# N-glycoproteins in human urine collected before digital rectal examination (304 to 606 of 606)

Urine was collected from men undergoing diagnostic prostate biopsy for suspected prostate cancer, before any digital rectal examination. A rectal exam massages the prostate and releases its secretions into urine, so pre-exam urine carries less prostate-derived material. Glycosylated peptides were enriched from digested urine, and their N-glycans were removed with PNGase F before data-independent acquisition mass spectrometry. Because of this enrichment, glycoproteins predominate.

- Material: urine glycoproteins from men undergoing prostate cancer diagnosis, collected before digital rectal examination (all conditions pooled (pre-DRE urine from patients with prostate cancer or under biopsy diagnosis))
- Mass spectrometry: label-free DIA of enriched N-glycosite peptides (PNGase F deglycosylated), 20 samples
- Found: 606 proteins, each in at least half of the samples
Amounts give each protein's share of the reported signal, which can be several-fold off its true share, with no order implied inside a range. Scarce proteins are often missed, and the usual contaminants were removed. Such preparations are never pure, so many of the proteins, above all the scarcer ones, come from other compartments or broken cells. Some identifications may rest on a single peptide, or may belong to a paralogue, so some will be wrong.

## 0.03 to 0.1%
- ACTL6A
- ACVR1B
- ALCAM
- ALDH2
- AMY2A
- APCS
- BBS2
- BCAM
- BTN2A1
- C3
- CACNA1S
- CALM1/CALM2/CALM3
- CD63
- CEACAM1
- CFH
- CHL1
- COL1A2
- COL3A1
- CPM
- CPVL
- CREB3L2
- CREG1
- CSDE1
- CTSA
- DKK3
- DPT
- DYNC2H1
- ENDOD1
- FAM174A
- FBLN1
- FCGBP
- FOLH1
- FUCA1
- FXYD2
- GC
- GLA
- GPR12
- GRN
- GSN
- HAUS4
- HGFAC
- HMCN2
- IFNAR1
- IGDCC4
- IGHV3-72
- KDR
- LAMA4
- LMOD3
- MED4
- MEGF8
- MPO
- MXRA8
- MYH7/MYH6
- NEGR1
- NPC2
- PCDHGC3
- PECAM1
- PEX11A
- PLAUR
- PRCP
- PROM1
- PSAP
- PSMB10
- PSMD9
- PTGER3
- PTGFRN
- PTPRG
- PTPRJ
- PVR
- RNF13
- S100A11
- S100A8
- SCARB2
- SERPINA6
- SERPIND1
- SF1
- SFRP4
- SLC5A1
- SPARCL1
- SPINK1
- SPOCK2
- SYPL1
- TFPI2
- THBS1
- TNC
- TNFRSF8
- TSPAN6
- TTN
- TTR
- VCAM1

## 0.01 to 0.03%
- A4GALT
- ADGRG6
- AGRN
- ALDOB
- AMOTL2
- ANGPTL2
- APOA1
- APOA4
- APOE
- ARSA
- BCAN
- BGN
- BST1
- BTD
- C9
- CADM2
- CCAR2
- CCT4
- CD300A
- CD320
- CD40LG
- CD7
- CDH11
- CDH2
- CDH6
- CDHR5
- CKAP2
- CLEC14A
- CNOT11
- COCH
- COL12A1
- COL4A2
- COL5A3
- COLEC12
- COMP
- CSPG4
- CST3
- CTSH
- CTSZ
- DPEP1
- DPP4
- DPP7
- ECM2
- EFNA1
- ELFN1
- EPHA1
- ESAM
- F3
- FAT4
- FCGR2C
- FCGR3A
- FGFR1
- FUCA2
- GDF15
- GGH
- GP6
- GPRC5C
- H2AC4/H2AZ1/H2AC11/…
- HBB
- HEXA
- HMCN1
- HSP90AA1
- IFNAR2
- IGF1R
- IGFBP5
- IGHV4-61/IGHV4-39/IGHV4-59/…
- IGHV5-51
- IGKV1-39/IGKV1D-39
- IGKV1-8
- IGLV2-18
- IGLV3-19
- IGSF9
- IL10RB
- IL17RA
- ISLR
- IST1
- ITGAM
- JAM2
- KCNE3
- KIAA1217
- KRT19
- L1CAM
- LDHA
- LEPR
- LRP10
- LTBP1
- LTBP2
- LY6G6C
- LYZ
- MAN2B2
- MAP4K4
- MCAM
- MEP1B
- MERTK
- MIEN1
- MMP9
- MSLN
- MST1
- MUC15
- MUC4
- MUCL1
- MYO9A
- NECTIN4
- NEO1
- NIPBL
- NRG4
- PCDH7
- PCOLCE
- PDE3A
- PDGFRB
- PGLYRP2
- PILRA
- PLA2G15
- PLG
- PLPP1
- PLXND1
- PPIA
- PRG4
- PROZ
- PRSS23
- PSCA
- PTK7
- PTPRS
- QSOX1
- RETN
- RNF213
- ROR1
- S100A6
- S100A9
- SCN2A
- SELENOP
- SELL
- SERPINC1
- SERPINF2
- SEZ6L2
- SGCB
- SGSH
- SIRPB1
- SMO
- SOD3
- TACSTD2
- TFR2
- TPP1
- ZHX2

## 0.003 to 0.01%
- ACE
- AGT
- AGTR1
- AMY1A
- C4B
- C4BPB
- C8B
- CAMP
- CCN2
- CD40
- CDH17
- CDHR2
- CEL
- CLEC3B
- COL14A1
- DSG3
- EEF1A1/EEF1A1P5
- ENO1
- EPHB4
- EXOC6
- FABP1
- FGB
- GAPDH
- GP1BA
- GP2
- GPX3
- HSP90B1
- IGFBP2
- IGHV3-49
- IGHV3-7
- IGLL1
- IGSF8
- KLK11
- LCAT
- LTBR
- LUM
- LYPD3
- MELTF
- MUC1
- NECTIN2
- NEU1
- NOTCH3
- OLR1
- PEBP4
- PRDX1
- S1PR1
- SELP
- SEMG2
- SERPINA4
- SLC1A4
- SLC2A4
- SMARCE1
- TINAG
- TMUB1
- TNXB
- TRDN
- TSPAN8
- TXN
- UNC5C/UNC5B
- VTCN1
- XPNPEP2
- ZG16B

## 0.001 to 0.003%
- A2M
- DLK2
- GPRC5B
- H4C1
- MMRN2
- PFN1
- SDCBP